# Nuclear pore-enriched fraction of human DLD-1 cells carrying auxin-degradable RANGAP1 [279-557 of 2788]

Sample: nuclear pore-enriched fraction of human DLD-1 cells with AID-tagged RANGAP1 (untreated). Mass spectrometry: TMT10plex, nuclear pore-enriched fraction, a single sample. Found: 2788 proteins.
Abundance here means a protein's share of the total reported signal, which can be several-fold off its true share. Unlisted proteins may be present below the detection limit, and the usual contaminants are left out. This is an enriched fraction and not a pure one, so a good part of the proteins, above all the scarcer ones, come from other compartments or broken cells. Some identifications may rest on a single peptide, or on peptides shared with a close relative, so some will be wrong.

Gene	Name	Amount (%)	Annotated in
RNPS1	RNA-binding protein with serine-rich domain 1	0.051	nucleus and cytoplasm
NAT10	RNA cytidine acetyltransferase	0.051	nucleus and nucleolus
CEBPZ	CCAAT/enhancer-binding protein zeta	0.051	nucleus
RBM15	RNA-binding protein 15	0.051	nucleus and nucleoplasm
MED1	Mediator of RNA polymerase II transcription subunit 1	0.051	nucleus
CLIP2	CAP-Gly domain-containing linker protein 2	0.051	cytoplasm and cytoskeleton
RANGAP1	Ran GTPase-activating protein 1	0.05	cytoplasm and nucleus
KIF2C	Kinesin-like protein KIF2C	0.05	cytoplasm and cytoskeleton
DDB1	DNA damage-binding protein 1	0.049	cytoplasm and nucleus
ANXA2	Annexin A2	0.049	secreted and extracellular space
TUBA1C	Tubulin alpha-1C chain	0.049	cytoplasm and cytoskeleton
SLTM	SAFB-like transcription modulator	0.049	nucleus
PRP4K	Serine/threonine-protein kinase PRP4 homolog	0.049	nucleus and chromosome
MTREX	Exosome RNA helicase MTR4	0.049	nucleus and nucleoplasm
BMS1	Ribosome biogenesis protein BMS1 homolog	0.049	nucleus and nucleolus
CALD1	Caldesmon	0.049	cytoplasm and cytoskeleton
BAZ1A	Bromodomain adjacent to zinc finger domain protein 1A	0.048	nucleus
GTF3C4	General transcription factor 3C polypeptide 4	0.048	nucleus
NXF1	Nuclear RNA export factor 1	0.048	nucleus and nucleoplasm
THOC3	THO complex subunit 3	0.048	nucleus
UTP4	U3 small nucleolar RNA-associated protein 4 homolog	0.048	nucleus and nucleolus
PRSS23	Serine protease 23	0.048	secreted
MED12	Mediator of RNA polymerase II transcription subunit 12	0.047	nucleus
MAP1S	Microtubule-associated protein 1S	0.047	nucleus and cytoplasm
RPSA	Small ribosomal subunit protein uS2	0.046	cell membrane and cytoplasm
LGALS8	Galectin-8	0.046	cytoplasmic vesicle and cytoplasm
POF1B	Protein POF1B	0.046	cell junction and tight junction
GTF3C1	General transcription factor 3C polypeptide 1	0.046	nucleus
PHF3	PHD finger protein 3	0.046	
GATAD2A	Transcriptional repressor p66-alpha	0.046	nucleus and chromosome
GLUD1	Glutamate dehydrogenase 1, mitochondrial	0.045	mitochondrion and endoplasmic reticulum
NUP37	Nucleoporin Nup37	0.045	chromosome and centromere
ERC1	ELKS/Rab6-interacting/CAST family member 1	0.045	cytoplasm and cytoskeleton
BPTF	Nucleosome-remodeling factor subunit BPTF	0.045	cytoplasm and nucleus
MAP7	Ensconsin	0.045	cytoplasm and perinuclear region
RNF40	E3 ubiquitin-protein ligase BRE1B	0.045	nucleus
RAD21	Double-strand-break repair protein rad21 homolog	0.045	nucleus and chromosome
CHD2	Chromodomain-helicase-DNA-binding protein 2	0.045	nucleus
FARSB	Phenylalanine--tRNA ligase beta subunit	0.045	cytoplasm
H1-5	Histone H1.5	0.045	nucleus and chromosome
SUPT5H	Transcription elongation factor SPT5	0.045	nucleus
DST	Dystonin	0.044	cytoplasm and cytoskeleton
AATF	Protein AATF	0.044	nucleus and nucleolus
FXR1	RNA-binding protein FXR1	0.044	cytoplasm and cytoplasmic ribonucleoprotein granule
ZMYM2	Zinc finger MYM-type protein 2	0.044	nucleus
NUP107	Nuclear pore complex protein Nup107	0.044	nucleus and nuclear pore complex
SEPTIN10	Septin-10	0.043	cytoplasm and cytoskeleton
NUP155	Nuclear pore complex protein Nup155	0.043	nucleus and nuclear pore complex
EXOSC10	Exosome complex component 10	0.043	cytoplasm and nucleus
PLRG1	Pleiotropic regulator 1	0.043	nucleus
PKM	Pyruvate kinase PKM	0.043	cytoplasm and nucleus
RUVBL2	RuvB-like 2	0.043	nucleus and nucleoplasm
ZMYND8	MYND-type zinc finger-containing chromatin reader ZMYND8	0.042	nucleus and chromosome
SON	Protein SON	0.042	nucleus
HSP90AA1	Heat shock protein HSP 90-alpha	0.042	nucleus and cytoplasm
WDR82	WD repeat-containing protein 82	0.042	nucleus and chromosome
CLTC	Clathrin heavy chain 1	0.042	cytoplasmic vesicle membrane and membrane
H2BC12	Histone H2B type 1-K	0.042	nucleus and chromosome
PHF6	PHD finger protein 6	0.041	nucleus and nucleolus
ARPC1A	Actin-related protein 2/3 complex subunit 1A	0.041	cytoplasm and cytoskeleton
CPSF2	Cleavage and polyadenylation specificity factor subunit 2	0.041	nucleus
PLEKHA5	Pleckstrin homology domain-containing family A member 5	0.041	cytoplasm
DDX39B	Spliceosome RNA helicase DDX39B	0.041	nucleus and cytoplasm
KIAA1217	Sickle tail protein homolog	0.041	cytoplasm and cytoskeleton
PRPF4	U4/U6 small nuclear ribonucleoprotein Prp4	0.041	nucleus
ZC3H11A	Zinc finger CCCH domain-containing protein 11A	0.041	nucleus
PDLIM5	PDZ and LIM domain protein 5	0.04	postsynaptic density and presynapse
TCERG1	Transcription elongation regulator 1	0.04	nucleus
LRRC59	Leucine-rich repeat-containing protein 59	0.04	microsome membrane and endoplasmic reticulum
RPS3A	Small ribosomal subunit protein eS1	0.04	cytoplasm and nucleus
RAD23B	UV excision repair protein RAD23 homolog B	0.04	nucleus and cytoplasm
FIP1L1	Pre-mRNA 3'-end-processing factor FIP1	0.04	nucleus
NOL11	Nucleolar protein 11	0.04	nucleus and nucleolus
DBNL	Drebrin-like protein	0.039	cytoplasm and cytoskeleton
RAI14	Ankycorbin	0.039	cytoplasm and cytoskeleton
POGZ	Pogo transposable element with ZNF domain	0.039	nucleus and chromosome
CIT	Citron Rho-interacting kinase	0.039	cytoplasm
NIPBL	Nipped-B-like protein	0.039	nucleus and chromosome
TUBB3	Tubulin beta-3 chain	0.039	cytoplasm and cytoskeleton
RNF20	E3 ubiquitin-protein ligase BRE1A	0.038	nucleus
SMU1	WD40 repeat-containing protein SMU1	0.038	cytoplasm and nucleus
RPS2	Small ribosomal subunit protein uS5	0.038	cytoplasm and nucleus
PRKAR2A	cAMP-dependent protein kinase type II-alpha regulatory subunit	0.038	cytoplasm and cell membrane
IWS1	Protein IWS1 homolog	0.037	nucleus
EEF2	Elongation factor 2	0.037	cytoplasm and nucleus
NOL8	Nucleolar protein 8	0.037	nucleus and nucleolus
NSD3	Histone-lysine N-methyltransferase NSD3	0.036	nucleus and chromosome
NOL6	Nucleolar protein 6	0.036	nucleus and nucleolus
BAZ1B	Tyrosine-protein kinase BAZ1B	0.036	nucleus
IARS1	Isoleucine--tRNA ligase, cytoplasmic	0.036	cytoplasm and cytosol
SF3A1	Splicing factor 3A subunit 1	0.036	nucleus
FEN1	Flap endonuclease 1	0.036	nucleus and nucleolus
ASH2L	Set1/Ash2 histone methyltransferase complex subunit ASH2	0.036	nucleus
PPHLN1	Periphilin-1	0.036	nucleus and cytoplasm
IK	Protein Red	0.036	nucleus and nucleoplasm
DNAJA3	DnaJ homolog subfamily A member 3, mitochondrial	0.036	mitochondrion and cytoplasm
HDAC1	Histone deacetylase 1	0.036	nucleus
EP400	E1A-binding protein p400	0.035	nucleus
MAP2	Microtubule-associated protein 2	0.035	cytoplasm and cytoskeleton
ZC3H13	Zinc finger CCCH domain-containing protein 13	0.035	nucleus and nucleoplasm
SSBP1	Single-stranded DNA-binding protein, mitochondrial	0.035	mitochondrion
TRIM25	E3 ubiquitin/ISG15 ligase TRIM25	0.035	cytoplasm and stress granule
NBN	Nibrin	0.035	nucleus and chromosome
METAP1	Methionine aminopeptidase 1	0.035	cytoplasm
CSTF1	Cleavage stimulation factor subunit 1	0.035	nucleus
PKP3	Plakophilin-3	0.034	nucleus and cell junction
XRCC5	X-ray repair cross-complementing protein 5	0.034	nucleus and nucleolus
CRAT	Carnitine O-acetyltransferase	0.034	endoplasmic reticulum and peroxisome
SMC2	Structural maintenance of chromosomes protein 2	0.034	nucleus and cytoplasm
ADAR	Double-stranded RNA-specific adenosine deaminase	0.034	cytoplasm and nucleus
BRD4	Bromodomain-containing protein 4	0.034	nucleus and chromosome
BAIAP2	BAR/IMD domain-containing adapter protein 2	0.034	cytoplasm and membrane
XRCC6	X-ray repair cross-complementing protein 6	0.034	nucleus and chromosome
PCF11	Pre-mRNA cleavage complex 2 protein Pcf11	0.034	nucleus
CAPZA1	F-actin-capping protein subunit alpha-1	0.034	cytoplasm and cytoskeleton
WDR75	WD repeat-containing protein 75	0.034	nucleus and nucleolus
PRRC2C	Protein PRRC2C	0.034	cytoplasm and stress granule
PCBP1	Poly(rC)-binding protein 1	0.033	nucleus and cytoplasm
SPECC1L	Cytospin-A	0.033	cytoplasm and cytoskeleton
PNKP	Bifunctional polynucleotide phosphatase/kinase	0.033	nucleus and chromosome
KIF23	Kinesin-like protein KIF23	0.033	nucleus and cytoplasm
NUP35	Nucleoporin NUP35	0.033	nucleus and nuclear pore complex
SEC13	Protein SEC13 homolog	0.033	cytoplasmic vesicle and copii-coated vesicle membrane
ZC3HC1	Zinc finger C3HC-type protein 1	0.032	nucleus
RAN	GTP-binding nuclear protein Ran	0.032	nucleus and cytoplasm
CSRP1	Cysteine and glycine-rich protein 1	0.032	nucleus
EIF2S3	Eukaryotic translation initiation factor 2 subunit 3	0.032	cytoplasm and cytosol
UTP15	U3 small nucleolar RNA-associated protein 15 homolog	0.032	nucleus and nucleolus
SH3KBP1	SH3 domain-containing kinase-binding protein 1	0.032	cytoplasm and cytoskeleton
VIRMA	Protein virilizer homolog	0.032	nucleus and nucleoplasm
RSF1	Remodeling and spacing factor 1	0.032	nucleus
CTR9	RNA polymerase-associated protein CTR9 homolog	0.032	nucleus
MTA1	Metastasis-associated protein MTA1	0.032	nucleus and cytoplasm
SND1	Staphylococcal nuclease domain-containing protein 1	0.032	cytoplasm and nucleus
TASOR	Protein TASOR	0.032	nucleus and chromosome
SEPTIN8	Septin-8	0.032	cytoplasm and cytoskeleton
HSPA14	Heat shock 70 kDa protein 14	0.032	cytoplasm and cytosol
PHLDB2	Pleckstrin homology-like domain family B member 2	0.031	cytoplasm and cell cortex
UTP14A	U3 small nucleolar RNA-associated protein 14 homolog A	0.031	nucleus and nucleolus
QARS1	Glutamine--tRNA ligase	0.031	cytoplasm and cytosol
MED14	Mediator of RNA polymerase II transcription subunit 14	0.031	nucleus
VILL	Villin-like protein	0.031	
TAF1	Transcription initiation factor TFIID subunit 1	0.031	nucleus
AP2B1	AP-2 complex subunit beta	0.031	cell membrane and membrane
PUF60	Poly(U)-binding-splicing factor PUF60	0.031	nucleus
CPSF6	Cleavage and polyadenylation specificity factor subunit 6	0.031	nucleus and nucleoplasm
ATAD2	ATPase family AAA domain-containing protein 2	0.031	nucleus
ERCC3	General transcription and DNA repair factor IIH helicase/translocase subunit XPB	0.031	nucleus
SMC4	Structural maintenance of chromosomes protein 4	0.031	nucleus and cytoplasm
VDAC2	Non-selective voltage-gated ion channel VDAC2	0.03	mitochondrion and membrane
RING1	E3 ubiquitin-protein ligase RING1	0.03	nucleus
SRBD1	S1 RNA-binding domain-containing protein 1	0.03	
MYO6	Unconventional myosin-VI	0.03	Golgi and nucleus
EPS8	Epidermal growth factor receptor kinase substrate 8	0.03	cytoplasm and cell cortex
CHD1	Chromodomain-helicase-DNA-binding protein 1	0.03	nucleus and cytoplasm
TOE1	Target of EGR1 protein 1	0.03	nucleus and nucleolus
TRIOBP	TRIO and F-actin-binding protein	0.03	nucleus and cytoplasm
RPA1	Replication protein A 70 kDa DNA-binding subunit	0.03	nucleus and pml body
VDAC1	Non-selective voltage-gated ion channel VDAC1	0.03	mitochondrion and cell membrane
U2SURP	U2 snRNP-associated SURP motif-containing protein	0.03	nucleus
SIN3A	Paired amphipathic helix protein Sin3a	0.03	nucleus and nucleolus
CDH1	Cadherin-1	0.03	cell junction and adherens junction
MPHOSPH8	M-phase phosphoprotein 8	0.03	nucleus and chromosome
DDX6	Probable ATP-dependent RNA helicase DDX6	0.03	cytoplasm and p-body
CSTF3	Cleavage stimulation factor subunit 3	0.03	nucleus
EIF2S2	Eukaryotic translation initiation factor 2 subunit 2	0.03	cytoplasm and cytosol
CACYBP	Calcyclin-binding protein	0.03	nucleus and cytoplasm
PCNT	Pericentrin	0.029	cytoplasm and cytoskeleton
ERCC2	General transcription and DNA repair factor IIH helicase subunit XPD	0.029	nucleus and cytoplasm
SRSF1	Serine/arginine-rich splicing factor 1	0.029	cytoplasm and nucleus
CEP170B	Centrosomal protein of 170 kDa protein B	0.029	cytoplasm and cytoskeleton
CBX1	Chromobox protein homolog 1	0.029	nucleus
MYH10	Myosin-10	0.029	cell projection and lamellipodium
PDLIM7	PDZ and LIM domain protein 7	0.029	cytoplasm and cytoskeleton
ZNF207	BUB3-interacting and GLEBS motif-containing protein ZNF207	0.029	nucleus and chromosome
SNRPC	U1 small nuclear ribonucleoprotein C	0.029	nucleus
RSL1D1	Ribosomal L1 domain-containing protein 1	0.029	nucleus and nucleolus
TASOR2	Protein TASOR 2	0.029	
RBM28	RNA-binding protein 28	0.029	nucleus and nucleolus
NUP50	Nuclear pore complex protein Nup50	0.029	nucleus and nuclear pore complex
ACTG1	Actin, cytoplasmic 2	0.029	cytoplasm and cytoskeleton
UBAP2L	Ubiquitin-associated protein 2-like	0.028	nucleus and chromosome
ZC3H15	Zinc finger CCCH domain-containing protein 15	0.028	cytoplasm and nucleus
GTF3C2	General transcription factor 3C polypeptide 2	0.028	nucleus
NOL10	Nucleolar protein 10	0.028	nucleus and nucleolus
CDC42BPA	Serine/threonine-protein kinase MRCK alpha	0.028	cytoplasm and cell projection
WDR1	WD repeat-containing protein 1	0.028	cytoplasm and cytoskeleton
DDX18	ATP-dependent RNA helicase DDX18	0.028	nucleus and nucleolus
HSPA9	Stress-70 protein, mitochondrial	0.028	mitochondrion and nucleus
RBBP4	Histone-binding protein RBBP4	0.028	nucleus and chromosome
CHD8	Chromodomain-helicase-DNA-binding protein 8	0.027	nucleus
RARS1	Arginine--tRNA ligase, cytoplasmic	0.027	cytoplasm and cytosol
TAF6	Transcription initiation factor TFIID subunit 6	0.027	nucleus
GATAD2B	Transcriptional repressor p66-beta	0.027	nucleus and chromosome
TRRAP	Transformation/transcription domain-associated protein	0.027	nucleus
SEH1L	Nucleoporin SEH1	0.027	chromosome and centromere
DDX47	Probable ATP-dependent RNA helicase DDX47	0.027	nucleus and nucleolus
SRSF11	Serine/arginine-rich splicing factor 11	0.027	nucleus
ARID2	AT-rich interactive domain-containing protein 2	0.027	nucleus
CMAS	N-acylneuraminate cytidylyltransferase	0.027	nucleus
CTNND1	Catenin delta-1	0.027	cell junction and adherens junction
ARPC2	Actin-related protein 2/3 complex subunit 2	0.027	cytoplasm and cytoskeleton
MFAP1	Microfibrillar-associated protein 1	0.027	nucleus
WTAP	Pre-mRNA-splicing regulator WTAP	0.027	nucleus and nucleoplasm
AIMP1	Aminoacyl tRNA synthase complex-interacting multifunctional protein 1	0.027	nucleus and cytoplasm
SNRPA	U1 small nuclear ribonucleoprotein A	0.027	nucleus
LUC7L2	Putative RNA-binding protein Luc7-like 2	0.027	nucleus and nucleoplasm
CTNNA1	Catenin alpha-1	0.026	cytoplasm and cytoskeleton
RPS27A	Ubiquitin-ribosomal protein eS31 fusion protein	0.026	cytoplasm and nucleus
CLIP1	CAP-Gly domain-containing linker protein 1	0.026	cytoplasm and cytoskeleton
UTP18	U3 small nucleolar RNA-associated protein 18 homolog	0.026	nucleus and nucleolus
MYO18A	Unconventional myosin-XVIIIa	0.026	Golgi and cytoplasm
PPP1CA	Serine/threonine-protein phosphatase PP1-alpha catalytic subunit	0.026	cytoplasm and nucleus
IMMT	MICOS complex subunit MIC60	0.026	mitochondrion
BOD1L1	Biorientation of chromosomes in cell division protein 1-like 1	0.026	chromosome
TMEM209	Transmembrane protein 209	0.026	membrane and nucleus
ELOA	Elongin-A	0.026	nucleus
SETD1A	Histone-lysine N-methyltransferase SETD1A	0.026	nucleus and chromosome
SF3A3	Splicing factor 3A subunit 3	0.026	nucleus
SPEN	Msx2-interacting protein	0.026	nucleus
ATRX	Transcriptional regulator ATRX	0.026	nucleus and chromosome
PPIG	Peptidyl-prolyl cis-trans isomerase G	0.025	nucleus
HMMR	Hyaluronan mediated motility receptor	0.025	cell surface and cytoplasm
EPB41L2	Band 4.1-like protein 2	0.025	cytoplasm and cytoskeleton
EED	Polycomb protein EED	0.025	nucleus and chromosome
CFL1	Cofilin-1	0.025	nucleus and cytoplasm
TRIM2	Tripartite motif-containing protein 2	0.025	cytoplasm
ARGLU1	Arginine and glutamate-rich protein 1	0.025	nucleus and chromosome
CAPZA2	F-actin-capping protein subunit alpha-2	0.025	
SORBS1	Sorbin and SH3 domain-containing protein 1	0.025	cell junction and adherens junction
LUC7L3	Luc7-like protein 3	0.025	nucleus
MCM3AP	Germinal-center associated nuclear protein	0.025	nucleus and nuclear pore complex
CTDSPL2	CTD small phosphatase-like protein 2	0.024	
CDC40	Pre-mRNA-processing factor 17	0.024	nucleus
RPS9	Small ribosomal subunit protein uS4	0.024	cytoplasm and nucleus
ITGB4	Integrin beta-4	0.024	cell membrane and cell junction
DPF2	Zinc finger protein ubi-d4	0.024	nucleus and cytoplasm
KDM5A	Lysine-specific demethylase 5A	0.024	nucleus and nucleolus
GAR1	H/ACA ribonucleoprotein complex subunit 1	0.024	nucleus and nucleolus
CPSF7	Cleavage and polyadenylation specificity factor subunit 7	0.024	nucleus and cytoplasm
STAG2	Cohesin subunit SA-2	0.024	nucleus and chromosome
NUP43	Nucleoporin Nup43	0.024	chromosome and centromere
GGH	Gamma-glutamyl hydrolase	0.024	secreted and extracellular space
KIF5B	Kinesin-1 heavy chain	0.024	cytoplasm and cytoskeleton
TRIM28	Transcription intermediary factor 1-beta	0.024	nucleus
DNTTIP2	Deoxynucleotidyltransferase terminal-interacting protein 2	0.024	nucleus and nucleolus
PHIP	PH-interacting protein	0.024	nucleus
HNRNPM	Heterogeneous nuclear ribonucleoprotein M	0.024	nucleus and nucleolus
HP1BP3	Heterochromatin protein 1-binding protein 3	0.023	nucleus and chromosome
KRI1	Protein KRI1 homolog	0.023	
TAF4	Transcription initiation factor TFIID subunit 4	0.023	nucleus
RPLP2	Large ribosomal subunit protein P2	0.023	
RPS4X	Small ribosomal subunit protein eS4, X isoform	0.023	cytoplasm and nucleus
MARK2	Serine/threonine-protein kinase MARK2	0.023	cell membrane and cytoplasm
SMARCA2	SWI/SNF-related matrix-associated actin-dependent regulator of chromatin subfamily A member 2	0.023	nucleus
RPL5	Large ribosomal subunit protein uL18	0.023	cytoplasm and nucleus
XPC	DNA repair protein complementing XP-C cells	0.023	nucleus and chromosome
SUZ12	Polycomb protein SUZ12	0.023	nucleus
U2AF2	Splicing factor U2AF 65 kDa subunit	0.023	nucleus
CCAR1	Cell division cycle and apoptosis regulator protein 1	0.023	cytoplasm and perinuclear region
TRA2B	Transformer-2 protein homolog beta	0.023	nucleus
KIF21A	Kinesin-like protein KIF21A	0.023	cytoplasm and cytoskeleton
AKAP2	A-kinase anchor protein 2	0.023	
DNAJA2	DnaJ homolog subfamily A member 2	0.023	membrane
FRG1	Protein FRG1	0.023	nucleus and cajal body
CHERP	Calcium homeostasis endoplasmic reticulum protein	0.023	cytoplasm and perinuclear region
POLR1B	DNA-directed RNA polymerase I subunit RPA2	0.023	nucleus and nucleolus
NSD2	Histone-lysine N-methyltransferase NSD2	0.022	nucleus and chromosome
CSRP2	Cysteine and glycine-rich protein 2	0.022	nucleus
DIDO1	Death-inducer obliterator 1	0.022	cytoplasm and nucleus
KIFC1	Kinesin-like protein KIFC1	0.022	nucleus and cytoplasm
CCT4	T-complex protein 1 subunit delta	0.022	cytoplasm and melanosome
SMARCD1	SWI/SNF-related matrix-associated actin-dependent regulator of chromatin subfamily D member 1	0.022	nucleus
CBX3	Chromobox protein homolog 3	0.022	nucleus
NOC2L	Nucleolar complex protein 2 homolog	0.022	nucleus and nucleoplasm
CEP170	Centrosomal protein of 170 kDa	0.022	cytoplasm and cytoskeleton
ZNF185	Zinc finger protein 185	0.022	cytoplasm and cytoskeleton
BRD8	Bromodomain-containing protein 8	0.022	nucleus
DLG1	Disks large homolog 1	0.022	cell membrane and basolateral cell membrane